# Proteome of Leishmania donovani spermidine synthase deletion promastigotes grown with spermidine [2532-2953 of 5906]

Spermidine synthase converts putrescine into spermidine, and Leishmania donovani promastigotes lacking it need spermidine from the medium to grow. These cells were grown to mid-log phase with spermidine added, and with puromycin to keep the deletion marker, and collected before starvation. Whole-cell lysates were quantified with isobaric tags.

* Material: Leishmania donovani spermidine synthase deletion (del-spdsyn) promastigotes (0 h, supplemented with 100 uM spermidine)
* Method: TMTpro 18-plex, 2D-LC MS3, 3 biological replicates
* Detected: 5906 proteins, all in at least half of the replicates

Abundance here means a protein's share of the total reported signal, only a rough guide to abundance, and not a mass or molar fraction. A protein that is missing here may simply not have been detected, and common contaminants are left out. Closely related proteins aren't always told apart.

Uncharacterized protein (LDBPK_280720): 48 ppm; Cytochrome b5-like, putative (LDBPK_091570): 48 ppm; Protein kinase, putative (LDBPK_312960): 48 ppm; tRNA 4-demethylwyosine synthase (AdoMet-dependent) (LDBPK_050750): 48 ppm; Uncharacterized protein (LDBPK_151390): 48 ppm; Vacuolar protein sorting-associated protein-like protein (LDBPK_363580): 48 ppm; Dynein axonemal assembly factor 4 (LDBPK_322990): 48 ppm; Uncharacterized protein (LDBPK_272450): 48 ppm; Uncharacterized protein (LDBPK_361080): 48 ppm; Ras-related protein rab-14, putative (LDBPK_070610): 48 ppm; Uncharacterized protein (LDBPK_120090): 48 ppm; FYVE-type domain-containing protein (LDBPK_120110): 48 ppm; Elks delta-like protein (LDBPK_367300): 48 ppm; ELMO domain-containing protein (LDBPK_261850): 48 ppm; Uncharacterized protein (LDBPK_210450): 47 ppm.
50S ribosomal protein L13-like protein (LDBPK_343470): 47 ppm; TFIIS helical bundle-like domain containing protein, putative (LDBPK_220380): 47 ppm; Uncharacterized protein (LDBPK_303670): 47 ppm; Nucleoside phosphorylase-like protein (LDBPK_101090): 47 ppm; Uncharacterized protein (LDBPK_100640): 47 ppm; Uncharacterized protein (LDBPK_150650): 47 ppm; Uncharacterized protein (LDBPK_110310): 47 ppm; MGT1 magnesium transporter (LDBPK_151330): 47 ppm; Kinesin, putative (LDBPK_303100): 47 ppm; Hydrolase-like protein (LDBPK_171140): 47 ppm; Uncharacterized protein (LDBPK_280780): 47 ppm; Uncharacterized protein (LDBPK_080810): 47 ppm; Exosome complex exonuclease, putative (LDBPK_140010): 47 ppm; ABC1 protein, putative (LDBPK_364750): 47 ppm; DNA ligase (LDBPK_303490): 47 ppm.
Leucine Rich repeat family protein (LDBPK_323360): 47 ppm; D-alanyl-glycyl endopeptidase-like protein (LDBPK_333000): 47 ppm; Uncharacterized protein (LDBPK_350350): 47 ppm; Centrosomal protein of 19 kDa (LDBPK_330130): 47 ppm; Tubulin tyrosine ligase, putative (LDBPK_354980): 47 ppm; Uncharacterized protein (LDBPK_353960): 47 ppm; Tubulin-tyrosine ligase-like protein (LDBPK_323080): 47 ppm; Kinesin, putative (LDBPK_110870): 47 ppm; Guanine nucleotide-binding protein subunit beta-like protein (LDBPK_210100): 47 ppm; Guanine nucleotide-binding protein subunit beta-like protein (LDBPK_200020): 47 ppm; HpcH_HpaI domain-containing protein (LDBPK_241490): 46 ppm; Uncharacterized protein (LDBPK_303260): 46 ppm; Nudix hydrolase domain-containing protein (LDBPK_050090): 46 ppm; NLE domain-containing protein (LDBPK_310210): 46 ppm; Maoc family dehydratase-like protein (LDBPK_070180): 46 ppm.
LIM zinc-binding domain-containing protein (LDBPK_332780): 46 ppm; SRP19 family protein (LDBPK_191630): 46 ppm; Geranylgeranyl transferase type-2 subunit beta (LDBPK_343860): 46 ppm; Tetratricopeptide repeat family protein (LDBPK_040890): 46 ppm; Synaptojanin (N-terminal domain), putative (LDBPK_141590): 46 ppm; Sulfurtransferase (LDBPK_091550): 46 ppm; Uncharacterized protein (LDBPK_280070): 46 ppm; CRAL-TRIO domain-containing protein (LDBPK_312090): 46 ppm; Transcriptional repressor TCF25 family protein (LDBPK_041080): 46 ppm; Mitochondrial RNA binding complex 1 subunit, putative (LDBPK_261120): 46 ppm; Uncharacterized protein (LDBPK_344210): 46 ppm; Protein kinase, putative (LDBPK_020260): 46 ppm; Metallo-beta-lactamase family-like protein (LDBPK_210730): 46 ppm; Hypothetical_protein_conserved (LDBPK_201550): 46 ppm; Uncharacterized protein (LDBPK_341090): 46 ppm.
WW domain-containing protein (LDBPK_320450): 46 ppm; Uncharacterized protein (LDBPK_291200): 46 ppm; Uncharacterized protein (LDBPK_311430): 46 ppm; Uncharacterized protein (LDBPK_211510): 46 ppm; Phosphatidylserine synthase, putative (LDBPK_141280): 46 ppm; Uncharacterized protein (LDBPK_190720): 46 ppm; MRP-L46 domain-containing protein (LDBPK_060040): 46 ppm; Uncharacterized protein (LDBPK_181620): 46 ppm; SNF7-like protein (LDBPK_363600): 46 ppm; SAC domain-containing protein (LDBPK_354300): 46 ppm; Uncharacterized protein (LDBPK_280180): 46 ppm; Uncharacterized protein (LDBPK_071310): 46 ppm; Vacuolar protein sorting-associated protein 51 homolog (LDBPK_210390): 45 ppm; cobW domain-containing protein (LDBPK_363320): 45 ppm; RSN1_7TM domain-containing protein (LDBPK_161240): 45 ppm.
Uncharacterized protein (LDBPK_361830): 45 ppm; Diphthamide synthesis protein (LDBPK_332540): 45 ppm; Guanine nucleotide-binding protein subunit beta-like protein (LDBPK_262340): 45 ppm; Phosphomevalonate kinase (LDBPK_151510): 45 ppm; Short chain 3-hydroxyacyl-CoA dehydrogenase, putative (LDBPK_361200): 45 ppm; Uncharacterized protein (LDBPK_361030): 45 ppm; Cns1/TTC4 wheel domain-containing protein (LDBPK_330750): 45 ppm; CSD domain-containing protein (LDBPK_141210): 45 ppm; Rad60-SLD_2 domain-containing protein (LDBPK_211970): 45 ppm; Solanesyl-diphosphate synthase, putative (LDBPK_151080): 45 ppm; Uncharacterized protein (LDBPK_242070): 45 ppm; CULLIN_2 domain-containing protein (LDBPK_251310): 45 ppm; Cytochrome c oxidase assembly factor, putative (LDBPK_041140): 45 ppm; Uncharacterized protein (LDBPK_220900): 45 ppm; Actin-like protein (LDBPK_320200): 45 ppm.
Choline transporter-like protein (LDBPK_362340): 45 ppm; NTPase_I-T domain-containing protein (LDBPK_311650): 45 ppm; HU-CCDC81_euk_2 domain-containing protein (LDBPK_366690): 45 ppm; Uncharacterized protein (LDBPK_330110): 45 ppm; Uncharacterized protein (LDBPK_030860): 45 ppm; Phosphoglycan beta 1,2 arabinosyltransferase (LDBPK_020190): 45 ppm; RNA polymerase-like protein, putative (LDBPK_321340): 45 ppm; CRAL-TRIO domain-containing protein (LDBPK_220910): 45 ppm; ER-Golgi trafficking TRAPP I complex 85 kDa subunit family protein (LDBPK_251630): 45 ppm; RNA-binding protein-like protein (LDBPK_344190): 45 ppm; Phosphatidylinositol-4-phosphate 5-kinase-like protein (LDBPK_360400): 45 ppm; Uncharacterized protein (LDBPK_231770): 45 ppm; YEATS domain-containing protein (LDBPK_060750): 45 ppm; Guanine nucleotide-binding protein subunit beta-like protein (LDBPK_331300): 45 ppm; Oxidoreductase-like protein (LDBPK_230840): 45 ppm.
Stress-response A/B barrel domain-containing protein (LDBPK_270610): 44 ppm; Peroxisomal membrane protein 4, putative (LDBPK_262420): 44 ppm; Actin-like protein, putative (LDBPK_363470): 44 ppm; Spliceosomal U5 snRNP-specific protein, putative (LDBPK_230820): 44 ppm; Exosome complex exonuclease RRP45 homolog, putative (LDBPK_221430): 44 ppm; XRN_N domain-containing protein (LDBPK_160400): 44 ppm; Exosome-associated protein 4, putative (LDBPK_365120): 44 ppm; Nuclear cap binding complex subunit CBP110 (LDBPK_340610): 44 ppm; Zn-finger in Ran binding protein and others family protein (LDBPK_180610): 44 ppm; Glyceraldehyde-3-phosphate dehydrogenase-like protein (LDBPK_354810): 44 ppm; PPIase cyclophilin-type domain-containing protein (LDBPK_200950): 44 ppm; Squalene synthase (LDBPK_313050): 44 ppm; Pep3/Vps18/deep orange family protein (LDBPK_270770): 44 ppm; 4-hydroxybenzoate polyprenyltransferase, mitochondrial (LDBPK_281430): 44 ppm; Uncharacterized protein (LDBPK_343950): 44 ppm.
Uncharacterized protein (LDBPK_100020): 44 ppm; Kinetoplast-associated protein p18-2, putative (LDBPK_323920): 44 ppm; Uncharacterized protein (LDBPK_330910): 44 ppm; Uncharacterized protein (LDBPK_080130): 44 ppm; Uncharacterized protein (LDBPK_311320): 44 ppm; Uncharacterized protein (LDBPK_220650): 44 ppm; Actin-like protein, putative (LDBPK_130840): 44 ppm; ATP-binding cassette protein subfamily D, member 3, putative (LDBPK_331960): 44 ppm; Calpain, putative (LDBPK_210160): 44 ppm; S-adenosylmethionine decarboxylase proenzyme (LDBPK_303150): 44 ppm; Cyclin (LDBPK_320870): 44 ppm; EF-hand domain-containing protein (LDBPK_252410): 44 ppm; Uncharacterized protein (LDBPK_060390): 44 ppm; DUF1767 domain-containing protein (LDBPK_230100): 44 ppm; Uncharacterized protein (LDBPK_161610): 44 ppm.
Pyr_redox_2 domain-containing protein (LDBPK_140450): 44 ppm; Protein RER1 (LDBPK_220450): 43 ppm; Protein phosphatase-like protein (LDBPK_272250): 43 ppm; Uncharacterized protein (LDBPK_100860): 43 ppm; ATP-dependent RNA helicase, putative (LDBPK_200880): 43 ppm; Dynein arm light chain, putative (LDBPK_240860): 43 ppm; Uncharacterized protein (LDBPK_101420): 43 ppm; TFIIB_C_1 domain-containing protein (LDBPK_151150): 43 ppm; Ribonuclease inhibitor-like protein (LDBPK_292920): 43 ppm; Tagatose-6-phosphate kinase-like protein (LDBPK_252550): 43 ppm; Uncharacterized protein (LDBPK_010560): 43 ppm; Spindle pole body component (LDBPK_282980): 43 ppm; Uncharacterized protein (LDBPK_120500): 43 ppm; Kinesin-like protein (LDBPK_220430): 43 ppm; Uncharacterized protein (LDBPK_200810): 43 ppm.
BAR domain-containing protein (LDBPK_303370): 43 ppm; p-glycoprotein e (LDBPK_311290): 43 ppm; Kinesin motor domain-containing protein (LDBPK_170270): 43 ppm; Guanine nucleotide-binding protein subunit beta-like protein (LDBPK_365050): 43 ppm; Uncharacterized protein (LDBPK_252530): 43 ppm; Chaperone DNAJ protein, putative (LDBPK_181410): 43 ppm; Haloacid dehalogenase-like hydrolase, putative (LDBPK_281480): 43 ppm; Uncharacterized protein (LDBPK_251990): 43 ppm; Uncharacterized protein (LDBPK_080440): 43 ppm; Uncharacterized protein (LDBPK_020530): 42 ppm; Uncharacterized protein (LDBPK_362910): 42 ppm; Autophagocytosis protein, putative (LDBPK_330320): 42 ppm; Kinteoplast poly(A) polymerase complex 1 subunit, putative (LDBPK_322810): 42 ppm; Uncharacterized protein (LDBPK_181580): 42 ppm; Protein kinase, putative (LDBPK_240220): 42 ppm.
SURF1-like protein (LDBPK_130110): 42 ppm; HDc domain-containing protein (LDBPK_322680): 42 ppm; REH2 DRSM domain-containing protein (LDBPK_291760): 42 ppm; Uncharacterized protein (LDBPK_091230): 42 ppm; RNA-binding protein, putative (LDBPK_302600): 42 ppm; Complex1_LYR_dom domain-containing protein (LDBPK_190220): 42 ppm; J domain-containing protein (LDBPK_362230): 42 ppm; Transcription elongation factor 1 homolog (LDBPK_200890): 42 ppm; Basal body component, putative (LDBPK_242270): 42 ppm; XRN_N domain-containing protein (LDBPK_270800): 42 ppm; Uncharacterized protein (LDBPK_341520): 42 ppm; Uncharacterized protein (LDBPK_322590): 42 ppm; Nucleolar protein 16 (LDBPK_100910): 42 ppm; Membrane associated protein-like protein (LDBPK_322420): 42 ppm; EF-hand domain-containing protein (LDBPK_341100): 42 ppm.
Adenylyl cyclase (LDBPK_341330): 42 ppm; Uncharacterized protein (LDBPK_361230): 42 ppm; Protein SDA1 (LDBPK_171480): 42 ppm; Uncharacterized protein (LDBPK_080630): 42 ppm; Uncharacterized protein (LDBPK_343420): 42 ppm; START domain-containing protein (LDBPK_292840): 42 ppm; 3,2-trans-enoyl-CoA isomerase, mitochondrial-like protein (LDBPK_290010): 42 ppm; Nsp1_C domain-containing protein (LDBPK_322530): 42 ppm; Uncharacterized protein (LDBPK_200760): 42 ppm; Guanine nucleotide-binding protein subunit beta-like protein (LDBPK_251930): 41 ppm; Dynein-associated protein, putative (LDBPK_313280): 41 ppm; Diacylglycerol acyltransferase, putative (LDBPK_271460): 41 ppm; Spindle pole body component (LDBPK_364610): 41 ppm; CNNM transmembrane domain-containing protein (LDBPK_342480): 41 ppm; Uncharacterized protein (LDBPK_040350): 41 ppm.
Uncharacterized protein (LDBPK_352910): 41 ppm; RNA processing factor 1, putative (LDBPK_270460): 41 ppm; Adaptin, putative (LDBPK_365490): 41 ppm; Sperm-tail PG-rich repeat family protein (LDBPK_350420): 41 ppm; Uncharacterized protein (LDBPK_200790): 41 ppm; MYND zinc finger (ZnF) domain-like protein (LDBPK_050800): 41 ppm; Ribosomal RNA processing protein, putative (LDBPK_020290): 41 ppm; B-box zinc finger family protein (LDBPK_361610): 41 ppm; PH domain-containing protein (LDBPK_364500): 41 ppm; Dual specificity protein phosphatase, putative (LDBPK_272130): 41 ppm; Mitochondrial carrier family protein (LDBPK_181270): 41 ppm; TRUD domain-containing protein (LDBPK_111360): 41 ppm; Guanylate cyclase (LDBPK_210190): 41 ppm; DUF4460 domain-containing protein (LDBPK_261890): 41 ppm; Uncharacterized protein (LDBPK_251890): 41 ppm.
V-SNARE domain-containing protein (LDBPK_231800): 41 ppm; Uncharacterized protein (LDBPK_362270): 41 ppm; Ornithine decarboxylase, putative (LDBPK_120100): 41 ppm; Bromo domain-containing protein (LDBPK_091320): 41 ppm; Abnormal spindle-like microcephaly-associated protein ASH domain-containing protein (LDBPK_251390): 41 ppm; Uncharacterized protein (LDBPK_130430): 41 ppm; Uncharacterized protein (LDBPK_320420): 41 ppm; Translation initiation factor eif-2b beta subunit, putative (LDBPK_101030): 41 ppm; Uncharacterized protein (LDBPK_161300): 41 ppm; Tubulin binding cofactor C, putative (LDBPK_180530): 41 ppm; Uncharacterized protein (LDBPK_290220): 41 ppm; Uncharacterized protein (LDBPK_292180): 41 ppm; Nup53/35/40-type RNA recognition motif containing protein, putative (LDBPK_350630): 41 ppm; Uncharacterized protein (LDBPK_321500): 41 ppm; BSD domain-containing protein (LDBPK_010070): 41 ppm.
C2H2-type domain-containing protein (LDBPK_290370): 40 ppm; Queuine tRNA-ribosyltransferase, putative (LDBPK_301800): 40 ppm; Uncharacterized protein (LDBPK_220700): 40 ppm; Syntaxin binding protein 1, putative (LDBPK_262270): 40 ppm; Uncharacterized protein (LDBPK_352530): 40 ppm; Glucose-1-phosphate adenylyltransferase/Bifunctional protein GlmU-like C-terminal hexapeptide domain-containing protein (LDBPK_282460): 40 ppm; EF-hand domain-containing protein (LDBPK_181420): 40 ppm; Ankyrin repeat protein, putative (LDBPK_352710): 40 ppm; Uncharacterized protein (LDBPK_231350): 40 ppm; Uncharacterized protein (LDBPK_020500): 40 ppm; C-CAP/cofactor C-like domain-containing protein (LDBPK_271660): 40 ppm; DEAD-box helicase-like protein (LDBPK_270050): 40 ppm; Condensin complex subunit 2 (LDBPK_060490): 40 ppm; Elongation of fatty acids protein (LDBPK_321220): 40 ppm; DnaJ domain family protein (LDBPK_252290): 40 ppm.
Uncharacterized protein (LDBPK_303250): 40 ppm; Nucleoside transporter 1, putative (LDBPK_362040): 40 ppm; Leucine Rich repeat/Leucine Rich Repeat, putative (LDBPK_231890): 40 ppm; Uncharacterized protein (LDBPK_242050): 40 ppm; Bis(5'-nucleosyl)-tetraphosphatase,symmetrical-li keprotein (LDBPK_170640): 40 ppm; MSP domain-containing protein (LDBPK_171310): 40 ppm; Protein-serine/threonine kinase (LDBPK_240010): 40 ppm; Cyclic nucleotide-binding domain-containing protein (LDBPK_322670): 40 ppm; Uncharacterized protein (LDBPK_110390): 40 ppm; Leucine-rich repeat protein, putative (LDBPK_300150): 40 ppm; Uncharacterized protein (LDBPK_101390): 40 ppm; Adenylate kinase isoenzyme 6 homolog (LDBPK_301880): 40 ppm; TatD related DNase family protein (LDBPK_030730): 40 ppm; Uncharacterized protein (LDBPK_363060): 40 ppm; AAA domain family protein (LDBPK_160030): 40 ppm.
Uncharacterized protein (LDBPK_160660): 40 ppm; Corrinoid adenosyltransferase (LDBPK_242330): 40 ppm; Serine/threonine-protein phosphatase (LDBPK_362170): 40 ppm; Cilia- and flagella-associated protein 300 (LDBPK_311100): 40 ppm; Uncharacterized protein (LDBPK_350610): 40 ppm; TsaA-like domain-containing protein (LDBPK_220460): 40 ppm; Trafficking protein particle complex subunit (LDBPK_322860): 40 ppm; Palmitoyltransferase (LDBPK_111080): 40 ppm; Mitochondrial carrier protein-like protein (LDBPK_301110): 40 ppm; FCP1 homology domain-containing protein (LDBPK_030870): 40 ppm; Uncharacterized protein (LDBPK_333100): 40 ppm; Uncharacterized protein (LDBPK_231870): 40 ppm; Uncharacterized protein (LDBPK_221440): 40 ppm; Hypothetical_protein_conserved (LDBPK_365460): 40 ppm; Peptidyl-prolyl cis-trans isomerase (LDBPK_300020): 40 ppm.
Uncharacterized protein (LDBPK_241340): 40 ppm; Tyrosine phosphatase, putative (LDBPK_040550): 40 ppm; Uncharacterized protein (LDBPK_261770): 40 ppm; Uncharacterized protein (LDBPK_110660): 40 ppm; Uncharacterized protein (LDBPK_331320): 39 ppm; Uncharacterized protein (LDBPK_292690): 39 ppm; Uncharacterized protein (LDBPK_110360): 39 ppm; Uncharacterized protein (LDBPK_190500): 39 ppm; RRF domain-containing protein (LDBPK_300450): 39 ppm; PseudoU_synth_1 domain-containing protein (LDBPK_340330): 39 ppm; Uncharacterized protein (LDBPK_340760): 39 ppm; Uncharacterized protein (LDBPK_353760): 39 ppm; Uncharacterized protein (LDBPK_091420): 39 ppm; Hd phosphohydrolase family protein (LDBPK_282410): 39 ppm; Paraflagellar rod protein, putative (LDBPK_050920): 39 ppm.
Uncharacterized protein (LDBPK_301640): 39 ppm; Uncharacterized protein (LDBPK_312440): 39 ppm; Transmembrane protein (LDBPK_231620): 39 ppm; Mitogen-activated protein kinase (LDBPK_360780): 39 ppm; V-type proton ATPase subunit F (LDBPK_120480): 39 ppm; Uncharacterized protein (LDBPK_270230): 39 ppm; Uncharacterized protein (LDBPK_283230): 39 ppm; Uncharacterized protein (LDBPK_060690): 39 ppm; Elongation of fatty acids protein (LDBPK_140660): 39 ppm; Oxidoreductase-like protein (LDBPK_281030): 39 ppm; Uncharacterized protein (LDBPK_210200): 39 ppm; Guanine nucleotide-binding protein subunit beta-like protein (LDBPK_290770): 39 ppm; DUF4379 domain-containing protein (LDBPK_200960): 39 ppm; Uncharacterized protein (LDBPK_161410): 39 ppm; Uncharacterized protein (LDBPK_354190): 39 ppm.
Cytochrome b5 heme-binding domain-containing protein (LDBPK_211680): 39 ppm; Uncharacterized protein (LDBPK_364820): 39 ppm; Uncharacterized protein (LDBPK_352610): 39 ppm; Amino acid transporter, putative (LDBPK_071340): 39 ppm; Uncharacterized protein (LDBPK_312940): 39 ppm; Dynein-associated roadblock protein-like protein (LDBPK_351740): 39 ppm; Probable cytosolic iron-sulfur protein assembly protein CIAO1 homolog (LDBPK_100090): 39 ppm; Uncharacterized protein (LDBPK_150340): 39 ppm; Uncharacterized protein (LDBPK_322640): 39 ppm; Protein kinase, putative (LDBPK_200780): 38 ppm; Uncharacterized protein (LDBPK_010760): 38 ppm; Uncharacterized protein (LDBPK_271110): 38 ppm; Glutaredoxin-like protein (LDBPK_010110): 38 ppm; Uncharacterized protein (LDBPK_221360): 38 ppm; Uncharacterized protein (LDBPK_231140): 38 ppm.
Lactamase_B domain-containing protein (LDBPK_343200): 38 ppm; AMP deaminase (LDBPK_354860): 38 ppm; Glycosyl hydrolase family 65 central catalytic domain/Glycosyl hydrolase family 65, C-terminal domain containing protein, putative (LDBPK_342000): 38 ppm; Uncharacterized protein (LDBPK_230130): 38 ppm; Ferredoxin NADP+ reductase-like protein (LDBPK_210480): 38 ppm; Uncharacterized protein (LDBPK_261700): 38 ppm; Delta-6 fatty acid desaturase, putative (LDBPK_141420): 38 ppm; Uncharacterized protein (LDBPK_250720): 38 ppm; Uncharacterized protein (LDBPK_050260): 38 ppm; EF-hand domain-containing protein (LDBPK_310700): 38 ppm; Zinc transporter, putative (LDBPK_282060): 38 ppm; SPRY domain/HECT-domain (Ubiquitin-transferase) (LDBPK_324080): 38 ppm; Uncharacterized protein (LDBPK_300030): 38 ppm; Uncharacterized protein (LDBPK_301770): 38 ppm; Uncharacterized protein (LDBPK_261980): 38 ppm.
Component of oligomeric Golgi complex 4 (LDBPK_050600): 38 ppm; Mannosyl-glycoprotein endo-beta-N-acetylglucosaminidase (LDBPK_332390): 38 ppm; Mitochondrial RNA binding complex 1 subunit, putative (LDBPK_251820): 38 ppm; Nfu_N domain-containing protein (LDBPK_260180): 38 ppm; Oxidoreductase-like protein (LDBPK_130610): 38 ppm; Uncharacterized protein (LDBPK_290040): 38 ppm; MICOS complex subunit MIC10 (LDBPK_210810): 38 ppm; Dynein light chain (LDBPK_250260): 38 ppm; Uncharacterized protein (LDBPK_322970): 38 ppm; Uncharacterized protein (LDBPK_350200): 38 ppm; Glucose transporter, lmgt1 (LDBPK_366560): 38 ppm; Band 7 domain-containing protein (LDBPK_010080): 38 ppm; Serine/threonine-protein kinase, putative (LDBPK_150180): 38 ppm; Uncharacterized protein (LDBPK_332560): 38 ppm; DNA mismatch repair protein, putative (LDBPK_330420): 38 ppm.
Uncharacterized protein (LDBPK_030930): 38 ppm; Dephospho-CoA kinase, putative (LDBPK_221380): 38 ppm; Uncharacterized protein (LDBPK_061130): 37 ppm; MI domain-containing protein (LDBPK_301210): 37 ppm; Uncharacterized protein (LDBPK_120780): 37 ppm; Uncharacterized protein (LDBPK_090040): 37 ppm; Uncharacterized protein (LDBPK_300310): 37 ppm; Uncharacterized protein (LDBPK_221050): 37 ppm; Ecotin, putative (LDBPK_150370): 37 ppm; NADH-ubiquinone oxidoreductase complex I subunit, putative (LDBPK_290720): 37 ppm; PUM-HD domain-containing protein (LDBPK_060050): 37 ppm; Uncharacterized protein (LDBPK_231360): 37 ppm; Guanine nucleotide-binding protein subunit beta-like protein (LDBPK_061020): 37 ppm; Aminotransferase class IV, putative (LDBPK_342180): 37 ppm; Uncharacterized protein (LDBPK_262580): 37 ppm.
RanBP2-type domain-containing protein (LDBPK_300220): 37 ppm; Uncharacterized protein (LDBPK_091240): 37 ppm; Short chain dehydrogenase/reductase, putative (LDBPK_241890): 37 ppm; Cullin 2, putative (LDBPK_282270): 37 ppm; Uncharacterized protein (LDBPK_100720): 37 ppm; Uncharacterized protein (LDBPK_332600): 37 ppm; Mitochondrial import inner membrane translocase subunit TIM50 (LDBPK_351510): 37 ppm; Amastin surface glycofamily protein (LDBPK_190570): 37 ppm; Protein arginine methyltransferase NDUFAF7 (LDBPK_231080): 37 ppm; Uncharacterized protein (LDBPK_362500): 37 ppm; Uncharacterized protein (LDBPK_070300): 37 ppm; Polyketide_cyc domain-containing protein (LDBPK_161150): 37 ppm; Uncharacterized protein (LDBPK_270970): 37 ppm; Dehydrogenase-like protein (LDBPK_251060): 37 ppm; AMPKBI domain-containing protein (LDBPK_230530): 37 ppm.
Sucrase/ferredoxin-like, putative (LDBPK_366440): 37 ppm; CYC2-like cyclin, putative (LDBPK_323520): 37 ppm; Uncharacterized protein (LDBPK_262150): 37 ppm; DNL-type domain-containing protein (LDBPK_250830): 37 ppm; Protein kinase, putative (LDBPK_360960): 37 ppm; Mitochondrial translocase subunit, putative (LDBPK_240730): 37 ppm; TOG domain-containing protein (LDBPK_190240): 37 ppm; Uncharacterized protein (LDBPK_211050): 37 ppm; Golgi reassembly stacking protein (GRASP homologue), putative (LDBPK_332510): 37 ppm; Uncharacterized protein (LDBPK_250610): 37 ppm; Uncharacterized protein (LDBPK_171000): 37 ppm; RING-type domain-containing protein (LDBPK_312990): 37 ppm; Protein-tyrosine phosphatase 1-like protein (LDBPK_362310): 37 ppm; Flagellar glycoprotein-like protein (LDBPK_100680): 37 ppm; A_deaminase domain-containing protein (LDBPK_100890): 37 ppm.
DUF7920 domain-containing protein (LDBPK_230350): 37 ppm; Uncharacterized protein (LDBPK_300980): 37 ppm; Uncharacterized protein (LDBPK_110090): 37 ppm; Uncharacterized protein (LDBPK_200130): 37 ppm; Coiled-coil domain-containing protein 153 (LDBPK_242400): 37 ppm; Ras-like small GTPases, putative (LDBPK_366140): 37 ppm; Uncharacterized protein (LDBPK_240760): 37 ppm; Non-canonical E2 ubiquitin-conjugating enzyme C-terminal domain-containing protein (LDBPK_363740): 37 ppm; DUF1736 domain-containing protein (LDBPK_200170): 36 ppm; Ras-related rab-4, putative (LDBPK_320520): 36 ppm; PUB domain-containing protein (LDBPK_360140): 36 ppm; A distinct subfamily of CDD/CDA-like deaminases protein (LDBPK_366200): 36 ppm; Uncharacterized protein (LDBPK_341600): 36 ppm; Uncharacterized protein (LDBPK_366990): 36 ppm; Uncharacterized protein (LDBPK_100670): 36 ppm.
RRM domain-containing protein (LDBPK_261510): 36 ppm; NF-X1 type zinc finger containing protein, putative (LDBPK_290620): 36 ppm; Uncharacterized protein (LDBPK_292540): 36 ppm; FYVE-type domain-containing protein (LDBPK_030260): 36 ppm; Uncharacterized protein (LDBPK_354400): 36 ppm; PRA1 family protein (LDBPK_331610): 36 ppm; Uncharacterized protein (LDBPK_242120): 36 ppm; Uncharacterized protein (LDBPK_230730): 36 ppm; Uncharacterized protein (LDBPK_354410): 36 ppm; Agmatinase-like protein (LDBPK_230080): 36 ppm; Oxidoreductase-like protein (LDBPK_230620): 36 ppm; Uncharacterized protein (LDBPK_080280): 36 ppm; Double-strand-break repair protein rad21 homolog, putative (LDBPK_051090): 36 ppm; Uncharacterized protein (LDBPK_130720): 36 ppm; Uncharacterized protein (LDBPK_260270): 36 ppm.
WW domain-containing protein (LDBPK_366240): 36 ppm; Knr4/Smi1-like domain-containing protein (LDBPK_251180): 36 ppm.